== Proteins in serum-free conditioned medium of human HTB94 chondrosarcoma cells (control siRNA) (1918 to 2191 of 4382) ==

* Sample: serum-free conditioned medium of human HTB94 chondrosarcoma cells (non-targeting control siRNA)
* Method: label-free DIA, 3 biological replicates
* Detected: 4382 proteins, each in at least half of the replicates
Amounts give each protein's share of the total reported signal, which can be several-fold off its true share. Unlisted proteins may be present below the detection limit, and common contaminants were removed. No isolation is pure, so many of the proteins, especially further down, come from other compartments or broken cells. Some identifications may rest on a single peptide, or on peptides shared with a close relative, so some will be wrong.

* Spliceosome-associated protein CWC27 homolog (CWC27) [Q6UX04]: 44 ppm
* C-type mannose receptor 2 (MRC2) [Q9UBG0]: 44 ppm
* Thymidylate synthase (TYMS) [P04818]: 44 ppm
* Mitochondrial fission 1 protein (FIS1) [Q9Y3D6]: 43 ppm
* CCR4-NOT transcription complex subunit 1 (CNOT1) [A5YKK6]: 43 ppm
* MTOR-associated protein MEAK7 (MEAK7) [Q6P9B6]: 43 ppm
* Trefoil factor 3 (TFF3) [Q07654]: 43 ppm
* Translation initiation factor eIF2B subunit delta (EIF2B4) [Q9UI10]: 43 ppm
* Chromodomain-helicase-DNA-binding protein 1 (CHD1) [O14646]: 43 ppm
* Exosome complex component RRP46 (EXOSC5) [Q9NQT4]: 43 ppm
* Nuclear pore complex protein Nup133 (NUP133) [Q8WUM0]: 43 ppm
* Prolyl 3-hydroxylase OGFOD1 (OGFOD1) [Q8N543]: 43 ppm
* Semaphorin-4B (SEMA4B) [Q9NPR2]: 43 ppm
* Protein canopy homolog 2 (CNPY2) [Q9Y2B0]: 43 ppm
* Programmed cell death protein 6 (PDCD6) [O75340]: 43 ppm
* Ester hydrolase C11orf54 (C11orf54) [Q9H0W9]: 43 ppm
* Methyl-CpG-binding domain protein 2 (MBD2) [Q9UBB5]: 43 ppm
* Regulator of nonsense transcripts 1 (UPF1) [Q92900]: 43 ppm
* Lymphocyte function-associated antigen 3 (CD58) [P19256]: 43 ppm
* CWF19-like protein 1 (CWF19L1) [Q69YN2]: 43 ppm
* Protein PRRC2A (PRRC2A) [P48634]: 43 ppm
* E3 ubiquitin-protein ligase ARIH1 (ARIH1) [Q9Y4X5]: 43 ppm
* Ubiquilin-4 (UBQLN4) [Q9NRR5]: 43 ppm
* TGF-beta-activated kinase 1 and MAP3K7-binding protein 1 (TAB1) [Q15750]: 42 ppm
* Serine/arginine-rich splicing factor 9 (SRSF9) [Q13242]: 42 ppm
* Intercellular adhesion molecule 1 (ICAM1) [P05362]: 42 ppm
* Condensin complex subunit 3 (NCAPG) [Q9BPX3]: 42 ppm
* Mitochondrial-processing peptidase subunit beta (PMPCB) [O75439]: 42 ppm
* Deoxycytidine kinase (DCK) [P27707]: 42 ppm
* Protein S100-A9 (S100A9) [P06702]: 42 ppm
* Mitochondrial import receptor subunit TOM34 (TOMM34) [Q15785]: 42 ppm
* Thioredoxin reductase 2, mitochondrial (TXNRD2) [Q9NNW7]: 42 ppm
* Cilia- and flagella-associated protein 20 (CFAP20) [Q9Y6A4]: 42 ppm
* Queuine tRNA-ribosyltransferase catalytic subunit 1 (QTRT1) [Q9BXR0]: 42 ppm
* 2-oxoglutarate dehydrogenase complex component E1 (OGDH) [Q02218]: 42 ppm
* PIH1 domain-containing protein 1 (PIH1D1) [Q9NWS0]: 42 ppm
* Sec1 family domain-containing protein 1 (SCFD1) [Q8WVM8]: 41 ppm
* Signal transducing adapter molecule 1 (STAM) [Q92783]: 41 ppm
* SWI/SNF-related matrix-associated actin-dependent regulator of chromatin subfamily A member 4 (SMARCA4) [P51532]: 41 ppm
* Pinin (PNN) [Q9H307]: 41 ppm
* Myosin light chain kinase, smooth muscle (MYLK) [Q15746]: 41 ppm
* Large ribosomal subunit protein eL43 (RPL37A) [P61513]: 41 ppm
* Ribonuclease P protein subunit p30 (RPP30) [P78346]: 41 ppm
* Ribonuclease 4 (RNASE4) [P34096]: 41 ppm
* Protein kinase C and casein kinase substrate in neurons protein 2 (PACSIN2) [Q9UNF0]: 41 ppm
* Cleavage and polyadenylation specificity factor subunit 7 (CPSF7) [Q8N684]: 41 ppm
* Rho GTPase-activating protein 18 (ARHGAP18) [Q8N392]: 41 ppm
* Protein ABHD14A (ABHD14A) [Q9BUJ0]: 41 ppm
* Guanine nucleotide-binding protein G(I)/G(S)/G(O) subunit gamma-12 (GNG12) [Q9UBI6]: 41 ppm
* Dual specificity mitogen-activated protein kinase kinase 1 (MAP2K1) [Q02750]: 41 ppm
* WW domain-binding protein 11 (WBP11) [Q9Y2W2]: 41 ppm
* Protein O-GlcNAcase (OGA) [O60502]: 41 ppm
* Vesicle-associated membrane protein 7 (VAMP7) [P51809]: 41 ppm
* PDZ domain-containing protein 11 (PDZD11) [Q5EBL8]: 41 ppm
* Zinc finger protein ubi-d4 (DPF2) [Q92785]: 41 ppm
* Sorting nexin-9 (SNX9) [Q9Y5X1]: 41 ppm
* DNA-directed RNA polymerase II subunit RPB7 (POLR2G) [P62487]: 41 ppm
* DnaJ homolog subfamily B member 6 (DNAJB6) [O75190]: 41 ppm
* Bis(5'-nucleosyl)-tetraphosphatase [asymmetrical] (NUDT2) [P50583]: 41 ppm
* Actin-related protein 2/3 complex subunit 1A (ARPC1A) [Q92747]: 41 ppm
* RalA-binding protein 1 (RALBP1) [Q15311]: 41 ppm
* Signal recognition particle receptor subunit alpha (SRPRA) [P08240]: 41 ppm
* Uridine 5'-monophosphate synthase (UMPS) [P11172]: 41 ppm
* Rho-associated protein kinase 1 (ROCK1) [Q13464]: 41 ppm
* DCN1-like protein 1 (DCUN1D1) [Q96GG9]: 40 ppm
* U6 snRNA-associated Sm-like protein LSm1 (LSM1) [O15116]: 40 ppm
* UBX domain-containing protein 7 (UBXN7) [O94888]: 40 ppm
* Zinc transporter ZIP10 (SLC39A10) [Q9ULF5]: 40 ppm
* Exosome complex component MTR3 (EXOSC6) [Q5RKV6]: 40 ppm
* Pre-mRNA-processing factor 40 homolog A (PRPF40A) [O75400]: 40 ppm
* Chitinase domain-containing protein 1 (CHID1) [Q9BWS9]: 40 ppm
* Mitochondrial intermembrane space import and assembly protein 40 (CHCHD4) [Q8N4Q1]: 40 ppm
* Tubulin gamma-1 chain (TUBG1) [P23258]: 40 ppm
* ATP-dependent RNA helicase DDX18 (DDX18) [Q9NVP1]: 40 ppm
* Ribose-5-phosphate isomerase (RPIA) [P49247]: 40 ppm
* Elongator complex protein 1 (ELP1) [O95163]: 40 ppm
* Dual specificity calcium/calmodulin-dependent 3',5'-cyclic nucleotide phosphodiesterase 1C (PDE1C) [Q14123]: 40 ppm
* Serine/threonine-protein phosphatase 6 regulatory subunit 3 (PPP6R3) [Q5H9R7]: 40 ppm
* GSK3B-interacting protein (GSKIP) [Q9P0R6]: 40 ppm
* Nuclear pore glycoprotein p62 (NUP62) [P37198]: 40 ppm
* Ubiquitin carboxyl-terminal hydrolase 9X (USP9X) [Q93008]: 40 ppm
* THO complex subunit 3 (THOC3) [Q96J01]: 40 ppm
* Endoribonuclease LACTB2 (LACTB2) [Q53H82]: 40 ppm
* Frizzled-6 (FZD6) [O60353]: 40 ppm
* Alpha-adducin (ADD1) [P35611]: 40 ppm
* Ribosome-recycling factor, mitochondrial (MRRF) [Q96E11]: 39 ppm
* Pirin (PIR) [O00625]: 39 ppm
* 5'-AMP-activated protein kinase catalytic subunit alpha-1 (PRKAA1) [Q13131]: 39 ppm
* PC4 and SFRS1-interacting protein (PSIP1) [O75475]: 39 ppm
* Non-selective voltage-gated ion channel VDAC1 (VDAC1) [P21796]: 39 ppm
* Transgelin (TAGLN) [Q01995]: 39 ppm
* Phosphorylated adapter RNA export protein (PHAX) [Q9H814]: 39 ppm
* Osteoclast-stimulating factor 1 (OSTF1) [Q92882]: 39 ppm
* Sorting nexin-6 (SNX6) [Q9UNH7]: 39 ppm
* Translation machinery-associated protein 7 (TMA7) [Q9Y2S6]: 39 ppm
* Septin-10 (SEPTIN10) [Q9P0V9]: 39 ppm
* Multiple coagulation factor deficiency protein 2 (MCFD2) [Q8NI22]: 39 ppm
* Dr1-associated corepressor (DRAP1) [Q14919]: 39 ppm
* Charged multivesicular body protein 4b (CHMP4B) [Q9H444]: 39 ppm
* Methylcrotonoyl-CoA carboxylase beta chain, mitochondrial (MCCC2) [Q9HCC0]: 39 ppm
* V-type proton ATPase subunit E 1 (ATP6V1E1) [P36543]: 39 ppm
* Transcription elongation factor A protein-like 3 (TCEAL3) [Q969E4]: 39 ppm
* Scavenger receptor cysteine-rich domain-containing group B protein (SSC4D) [Q8WTU2]: 39 ppm
* Serine/threonine-protein phosphatase 4 regulatory subunit 3A (PPP4R3A) [Q6IN85]: 39 ppm
* Nucleolar transcription factor 1 (UBTF) [P17480]: 39 ppm
* RING-box protein 2 (RNF7) [Q9UBF6]: 39 ppm
* tRNA N6-adenosine threonylcarbamoyltransferase (OSGEP) [Q9NPF4]: 39 ppm
* Dihydrolipoyllysine-residue acetyltransferase component of pyruvate dehydrogenase complex, mitochondrial (DLAT) [P10515]: 39 ppm
* Matrix metalloproteinase-19 (MMP19) [Q99542]: 39 ppm
* Actin-binding protein WASF2 (WASF2) [Q9Y6W5]: 39 ppm
* Glutamate--cysteine ligase regulatory subunit (GCLM) [P48507]: 39 ppm
* RNA 3'-terminal phosphate cyclase (RTCA) [O00442]: 39 ppm
* Actin-related protein 3B (ACTR3B) [Q9P1U1]: 39 ppm
* Putative heat shock protein HSP 90-beta-3 (HSP90AB3P) [Q58FF7]: 38 ppm
* Hippocalcin-like protein 1 (HPCAL1) [P37235]: 38 ppm
* Thymidylate kinase (DTYMK) [P23919]: 38 ppm
* Muscleblind-like protein 1 (MBNL1) [Q9NR56]: 38 ppm
* Endoplasmic reticulum aminopeptidase 1 (ERAP1) [Q9NZ08]: 38 ppm
* Guanine nucleotide-binding protein subunit alpha-11 (GNA11) [P29992]: 38 ppm
* Mitochondrial-processing peptidase subunit alpha (PMPCA) [Q10713]: 38 ppm
* Ubiquitin-conjugating enzyme E2 G2 (UBE2G2) [P60604]: 38 ppm
* Protein BRICK1 (BRK1) [Q8WUW1]: 38 ppm
* Structural maintenance of chromosomes protein 4 (SMC4) [Q9NTJ3]: 38 ppm
* Tumor protein D52 (TPD52) [P55327]: 38 ppm
* cAMP-dependent protein kinase type I-alpha regulatory subunit (PRKAR1A) [P10644]: 38 ppm
* Syntaxin-12 (STX12) [Q86Y82]: 38 ppm
* Late secretory pathway protein AVL9 homolog (AVL9) [Q8NBF6]: 38 ppm
* ADP-ribosylation factor-binding protein GGA3 (GGA3) [Q9NZ52]: 38 ppm
* Lipolysis-stimulated lipoprotein receptor (LSR) [Q86X29]: 38 ppm
* Diablo IAP-binding mitochondrial protein (DIABLO) [Q9NR28]: 38 ppm
* Beta-1,4-galactosyltransferase 3 (B4GALT3) [O60512]: 38 ppm
* Ubiquitin-conjugating enzyme E2 B (UBE2B) [P63146]: 38 ppm
* Bone marrow stromal antigen 2 (BST2) [Q10589]: 38 ppm
* Rho-associated protein kinase 2 (ROCK2) [O75116]: 38 ppm
* Angiotensinogen (AGT) [P01019]: 38 ppm
* 7SK snRNA methylphosphate capping enzyme (MEPCE) [Q7L2J0]: 38 ppm
* Nucleolar protein 11 (NOL11) [Q9H8H0]: 38 ppm
* Apoptosis regulator BAX (BAX) [Q07812]: 38 ppm
* Dynein light chain roadblock-type 1 (DYNLRB1) [Q9NP97]: 38 ppm
* Serine/threonine-protein kinase Nek9 (NEK9) [Q8TD19]: 38 ppm
* Symplekin (SYMPK) [Q92797]: 38 ppm
* Ragulator complex protein LAMTOR5 (LAMTOR5) [O43504]: 38 ppm
* CDKN2AIP N-terminal-like protein (CDKN2AIPNL) [Q96HQ2]: 38 ppm
* Tyrosine-protein kinase Yes (YES1) [P07947]: 38 ppm
* D-glucuronyl C5-epimerase (GLCE) [O94923]: 38 ppm
* Adaptin ear-binding coat-associated protein 1 (NECAP1) [Q8NC96]: 38 ppm
* N(6)-adenosine-methyltransferase catalytic subunit METTL3 (METTL3) [Q86U44]: 38 ppm
* E3 UFM1-protein ligase 1 (UFL1) [O94874]: 38 ppm
* RNA polymerase II-associated protein 3 (RPAP3) [Q9H6T3]: 38 ppm
* Transcription factor p65 (RELA) [Q04206]: 37 ppm
* Methylthioribulose-1-phosphate dehydratase (APIP) [Q96GX9]: 37 ppm
* Cystathionine beta-synthase (CBS) [P35520]: 37 ppm
* Negative elongation factor B (NELFB) [Q8WX92]: 37 ppm
* Charged multivesicular body protein 5 (CHMP5) [Q9NZZ3]: 37 ppm
* DNA-directed RNA polymerases I, II, and III subunit RPABC1 (POLR2E) [P19388]: 37 ppm
* Apoptotic chromatin condensation inducer in the nucleus (ACIN1) [Q9UKV3]: 37 ppm
* Vesicle transport through interaction with t-SNAREs homolog 1A (VTI1A) [Q96AJ9]: 37 ppm
* Nuclear pore complex protein Nup98-Nup96 (NUP98) [P52948]: 37 ppm
* N-acetylgalactosamine-6-sulfatase (GALNS) [P34059]: 37 ppm
* Carbonyl reductase [NADPH] 3 (CBR3) [O75828]: 37 ppm
* Cohesin subunit SA-2 (STAG2) [Q8N3U4]: 37 ppm
* Guanine nucleotide exchange factor MSS4 (RABIF) [P47224]: 37 ppm
* Protein FAM3A (FAM3A) [P98173]: 37 ppm
* Laminin subunit beta-3 (LAMB3) [Q13751]: 37 ppm
* Tsukushi (TSKU) [Q8WUA8]: 37 ppm
* SNW domain-containing protein 1 (SNW1) [Q13573]: 37 ppm
* Leucine-rich repeat flightless-interacting protein 2 (LRRFIP2) [Q9Y608]: 37 ppm
* Iron-sulfur cluster assembly 2 homolog, mitochondrial (ISCA2) [Q86U28]: 37 ppm, detected in 2 of 3
* Complement decay-accelerating factor (CD55) [P08174]: 37 ppm
* Mitochondrial antiviral-signaling protein (MAVS) [Q7Z434]: 37 ppm
* Cytoskeleton-associated protein 4 (CKAP4) [Q07065]: 37 ppm
* U3 small nucleolar RNA-associated protein 18 homolog (UTP18) [Q9Y5J1]: 37 ppm
* Lipoma-preferred partner (LPP) [Q93052]: 37 ppm
* Arfaptin-1 (ARFIP1) [P53367]: 37 ppm
* Protein HEG homolog 1 (HEG1) [Q9ULI3]: 37 ppm
* DNA mismatch repair protein Msh2 (MSH2) [P43246]: 37 ppm
* Sulfotransferase 1A1 (SULT1A1) [P50225]: 37 ppm
* EH domain-containing protein 4 (EHD4) [Q9H223]: 37 ppm
* Thiamine-triphosphatase (THTPA) [Q9BU02]: 37 ppm
* Serine/threonine-protein phosphatase 4 regulatory subunit 2 (PPP4R2) [Q9NY27]: 37 ppm
* DnaJ homolog subfamily C member 7 (DNAJC7) [Q99615]: 37 ppm
* Lysine-specific histone demethylase 1A (KDM1A) [O60341]: 37 ppm
* Nucleoporin p54 (NUP54) [Q7Z3B4]: 37 ppm
* Probable rRNA-processing protein EBP2 (EBNA1BP2) [Q99848]: 36 ppm
* Protein transport protein Sec24B (SEC24B) [O95487]: 36 ppm
* Microtubule-associated protein RP/EB family member 3 (MAPRE3) [Q9UPY8]: 36 ppm
* pre-mRNA 3' end processing protein WDR33 (WDR33) [Q9C0J8]: 36 ppm
* Splicing regulatory glutamine/lysine-rich protein 1 (SREK1) [Q8WXA9]: 36 ppm
* ADP-ribosylation factor-like protein 2 (ARL2) [P36404]: 36 ppm
* Tight junction protein 1 (TJP1) [Q07157]: 36 ppm
* LIM and senescent cell antigen-like-containing domain protein 1 (LIMS1) [P48059]: 36 ppm
* Sorting nexin-5 (SNX5) [Q9Y5X3]: 36 ppm
* Methionine aminopeptidase 1 (METAP1) [P53582]: 36 ppm
* Geranylgeranyl transferase type-2 subunit beta (RABGGTB) [P53611]: 36 ppm
* Signal transducer and activator of transcription 3 (STAT3) [P40763]: 36 ppm
* Golgi reassembly-stacking protein 2 (GORASP2) [Q9H8Y8]: 36 ppm
* Eukaryotic translation initiation factor 4 gamma 3 (EIF4G3) [O43432]: 36 ppm
* Pre-mRNA-splicing factor 38B (PRPF38B) [Q5VTL8]: 36 ppm
* Ephrin-B3 (EFNB3) [Q15768]: 36 ppm
* Diphthine methyl ester synthase (DPH5) [Q9H2P9]: 36 ppm
* FYVE and coiled-coil domain-containing protein 1 (FYCO1) [Q9BQS8]: 36 ppm
* UBX domain-containing protein 4 (UBXN4) [Q92575]: 36 ppm
* Charged multivesicular body protein 1a (CHMP1A) [Q9HD42]: 36 ppm
* Cyclin-dependent kinase 4 inhibitor B (CDKN2B) [P42772]: 36 ppm
* Transcription elongation factor SPT4 (SUPT4H1) [P63272]: 36 ppm
* Interleukin-27 subunit beta (EBI3) [Q14213]: 36 ppm
* Glutaminase kidney isoform, mitochondrial (GLS) [O94925]: 36 ppm
* Cytoplasmic dynein 1 light intermediate chain 1 (DYNC1LI1) [Q9Y6G9]: 36 ppm
* Nidogen-2 (NID2) [Q14112]: 36 ppm
* GDP-fucose protein O-fucosyltransferase 1 (POFUT1) [Q9H488]: 36 ppm
* E3 ubiquitin-protein ligase RING1 (RING1) [Q06587]: 36 ppm
* Septin-8 (SEPTIN8) [Q92599]: 36 ppm
* RNA polymerase II-associated factor 1 homolog (PAF1) [Q8N7H5]: 36 ppm
* tRNA (guanine(26)-N(2))-dimethyltransferase (TRMT1) [Q9NXH9]: 35 ppm
* Ubiquitin-like-conjugating enzyme ATG3 (ATG3) [Q9NT62]: 35 ppm
* Protein phosphatase 1A (PPM1A) [P35813]: 35 ppm
* Mitochondrial import inner membrane translocase subunit Tim8 B (TIMM8B) [Q9Y5J9]: 35 ppm
* Metalloproteinase inhibitor 3 (TIMP3) [P35625]: 35 ppm
* Diphosphoinositol polyphosphate phosphohydrolase 2 (NUDT4) [Q9NZJ9]: 35 ppm
* Frataxin, mitochondrial (FXN) [Q16595]: 35 ppm
* Upstream-binding protein 1 (UBP1) [Q9NZI7]: 35 ppm
* Lysosome-associated membrane glycoprotein 1 (LAMP1) [P11279]: 35 ppm
* ERO1-like protein alpha (ERO1A) [Q96HE7]: 35 ppm
* Translation initiation factor eIF2B subunit epsilon (EIF2B5) [Q13144]: 35 ppm
* Retinal rod rhodopsin-sensitive cGMP 3',5'-cyclic phosphodiesterase subunit delta (PDE6D) [O43924]: 35 ppm
* Adaptin ear-binding coat-associated protein 2 (NECAP2) [Q9NVZ3]: 35 ppm
* ADP-ribose pyrophosphatase, mitochondrial (NUDT9) [Q9BW91]: 35 ppm
* Tumor necrosis factor receptor superfamily member 27 (EDA2R) [Q9HAV5]: 35 ppm
* Ras-related protein Rab-2A (RAB2A) [P61019]: 35 ppm
* Integrin-linked kinase-associated serine/threonine phosphatase 2C (ILKAP) [Q9H0C8]: 35 ppm
* Serine/threonine-protein phosphatase 2A 56 kDa regulatory subunit delta isoform (PPP2R5D) [Q14738]: 35 ppm
* DNA replication complex GINS protein PSF3 (GINS3) [Q9BRX5]: 35 ppm
* AP-3 complex subunit sigma-1 (AP3S1) [Q92572]: 35 ppm
* DNA damage-binding protein 2 (DDB2) [Q92466]: 35 ppm
* Cohesin subunit SA-1 (STAG1) [Q8WVM7]: 35 ppm
* Ribosomal oxygenase 2 (RIOX2) [Q8IUF8]: 35 ppm
* Pre-mRNA-splicing regulator WTAP (WTAP) [Q15007]: 35 ppm
* SURP and G-patch domain-containing protein 1 (SUGP1) [Q8IWZ8]: 35 ppm
* Neurochondrin (NCDN) [Q9UBB6]: 35 ppm
* Gamma-aminobutyric acid receptor-associated protein (GABARAP/GABARAPL1) [O95166]: 35 ppm
* Afadin (AFDN) [P55196]: 35 ppm
* Succinyl-CoA:3-ketoacid coenzyme A transferase 1, mitochondrial (OXCT1) [P55809]: 35 ppm
* Integral membrane protein DGCR2/IDD (DGCR2) [P98153]: 35 ppm
* Pre-mRNA-processing factor 17 (CDC40) [O60508]: 34 ppm
* Ribose-phosphate pyrophosphokinase 2 (PRPS2) [P11908]: 34 ppm
* Small COPII coat GTPase SAR1A (SAR1A) [Q9NR31]: 34 ppm
* Disks large homolog 1 (DLG1) [Q12959]: 34 ppm
* MICAL-like protein 1 (MICALL1) [Q8N3F8]: 34 ppm
* Ectonucleoside triphosphate diphosphohydrolase 6 (ENTPD6) [O75354]: 34 ppm
* Myosin phosphatase Rho-interacting protein (MPRIP) [Q6WCQ1]: 34 ppm
* Ras-related protein Rab-14 (RAB14) [P61106]: 34 ppm
* Serine hydrolase RBBP9 (RBBP9) [O75884]: 34 ppm
* Rabankyrin-5 (ANKFY1) [Q9P2R3]: 34 ppm
* Deoxyguanosine kinase, mitochondrial (DGUOK) [Q16854]: 34 ppm
* [Pyruvate dehydrogenase [acetyl-transferring]]-phosphatase 1, mitochondrial (PDP1) [Q9P0J1]: 34 ppm
* EH domain-containing protein 3 (EHD3) [Q9NZN3]: 34 ppm
* Rho GTPase-activating protein 17 (ARHGAP17) [Q68EM7]: 34 ppm
* SRSF protein kinase 2 (SRPK2) [P78362]: 34 ppm
* Rho guanine nucleotide exchange factor 1 (ARHGEF1) [Q92888]: 34 ppm
* Set1/Ash2 histone methyltransferase complex subunit ASH2 (ASH2L) [Q9UBL3]: 34 ppm
* MORF4 family-associated protein 1 (MRFAP1) [Q9Y605]: 34 ppm
* Mini-chromosome maintenance complex-binding protein (MCMBP) [Q9BTE3]: 34 ppm
* RNA-binding protein 10 (RBM10) [P98175]: 34 ppm
* Mannose-1-phosphate guanylyltransferase catalytic subunit beta (GMPPB) [Q9Y5P6]: 34 ppm
* ATP-dependent 6-phosphofructokinase, muscle type (PFKM) [P08237]: 34 ppm
* Ubiquitin carboxyl-terminal hydrolase 19 (USP19) [O94966]: 34 ppm
* Striatin-3 (STRN3) [Q13033]: 34 ppm
* Rab9 effector protein with kelch motifs (RABEPK) [Q7Z6M1]: 34 ppm
* Paxillin (PXN) [P49023]: 34 ppm
* Mitogen-activated protein kinase kinase kinase 20 (MAP3K20) [Q9NYL2]: 34 ppm
* Serine/arginine-rich splicing factor 10 (SRSF10) [O75494]: 34 ppm
* COMM domain-containing protein 8 (COMMD8) [Q9NX08]: 34 ppm
* WD repeat-containing protein 26 (WDR26) [Q9H7D7]: 34 ppm
* Enoyl-CoA delta isomerase 2 (ECI2) [O75521]: 34 ppm